**PP_2124, Glycosyl transferase in Pseudomonas putida**

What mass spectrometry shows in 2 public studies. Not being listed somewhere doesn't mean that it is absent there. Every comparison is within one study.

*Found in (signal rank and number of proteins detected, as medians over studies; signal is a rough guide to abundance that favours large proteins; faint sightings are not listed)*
* cultured cells [#2300 of 3700 (1 study)]

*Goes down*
* Pseudomonas putida KT2440 strain HGL0500 cultured in M9 glucose medium; isoprenol vs no isoprenol: quantified only in 0500 no isoprenol (n=3)
* Pseudomonas putida KT2440 cells; 0.5 uM PQQ vs DMSO, start-phase culture: 2x (n=4)
* Pseudomonas putida KT2440 cells; 50 uM PQQ vs DMSO, start-phase culture: 2.4x (n=4)